## TKT, Transketolase, Bos taurus

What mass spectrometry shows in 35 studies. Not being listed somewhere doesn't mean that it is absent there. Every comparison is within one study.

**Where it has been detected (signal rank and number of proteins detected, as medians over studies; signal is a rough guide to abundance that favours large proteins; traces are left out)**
* MDBK cells — no. 34 of 3100 (1 study)
* MDBK cells (Bos taurus with Caprine alphaherpesvirus 1) — no. 35 of 3100 (1 study)
* testis — no. 52 of 4400 (1 study)
* anterior pituitary — no. 76 of 3800 (1 study)
* corpus luteum — no. 54 of 1700 (1 study)
* milk somatic cells — no. 55 of 1500 (1 study)
* endometrial epithelial cells — no. 58 of 1700 (1 study)
* vitreous humor — no. 50 of 1200 (1 study)
* kidney — no. 120 of 5200 (1 study)
* submandibular gland — no. 99 of 3100 (1 study)
* liver — no. 51 of 720 (1 study)
* rumen wall — no. 47 of 560 (1 study)
* rumen epithelium — no. 150 of 3000 (1 study)
* cumulus cells — no. 120 of 2100 (1 study)
* cerebral cortex — no. 110 of 1200 (1 study)
* foodcrust — no. 60 of 230 (1 study)
* arcuate nucleus — no. 320 of 4300 (1 study)
* granulosa cells — no. 350 of 4100 (1 study)
* myoblasts — no. 380 of 4800 (1 study)
* blastocyst — no. 330 of 2200 (2 studies, 52 to 610)
* cottage cheese (microbial community with Bos taurus) — no. 210 of 700 (1 study)
* blood serum — no. 240 of 400 (1 study)
* oocytes — no. 390 of 700 (2 studies, 220 to 560)
* embryo — no. 860 of 1700 (1 study)

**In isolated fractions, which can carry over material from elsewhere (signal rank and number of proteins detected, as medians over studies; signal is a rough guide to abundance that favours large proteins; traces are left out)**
* uterine fluid, extracellular vesicles — no. 150 of 1600 (2 studies, 120 to 190)
* endometrium, decellularized extracellular matrix — no. 190 of 1900 (1 study)
* BL20 cells, extracellular vesicles (Bos taurus with Theileria annulata) — no. 130 of 810 (1 study)
* lens cortex, soluble fraction — no. 120 of 710 (1 study)
* ovarian medulla, decellularized extracellular matrix — no. 220 of 2200 (1 study)
* milk, extracellular vesicles — no. 110 of 500 (1 study)
* oviduct, decellularized extracellular matrix — no. 260 of 2500 (1 study)
* lens cortex, insoluble fraction — no. 200 of 1200 (1 study)
* ovarian cortex, decellularized extracellular matrix — no. 240 of 1900 (1 study)
* bone, guanidine HCl extract — no. 140 of 620 (1 study)
* articular cartilage, culture medium — no. 130 of 470 (1 study)
* rod outer segments, membranes — no. 340 of 2900 (1 study)
* seminal plasma, extracellular vesicles — no. 410 of 1800 (1 study)

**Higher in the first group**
* corpus luteum of German Fleckvieh dairy cows; estrous cycle day 8-12 vs day 5-7: 1.5-fold (n=8)
* pools of 4 in vivo-developed embryos from Holstein donor cows; blastocyst vs 8-12 cell stage: 16-fold (n=4)

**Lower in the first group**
* culture medium of knee articular cartilage explants from 1-2-week-old calves; mechanical injury vs uninjured: 1.8-fold (n=3)
* small extracellular vesicles isolated by ultracentrifugation from foetal bovine serum; heat inactivation after EV depletion vs heat inactivation before EV depletion: 1.6-fold (n=3)

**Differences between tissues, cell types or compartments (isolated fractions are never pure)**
* insoluble fraction of lens cortex fiber cells from bovine lenses; outer cortex region 2 vs inner cortex: 1.6-fold lower (n=4)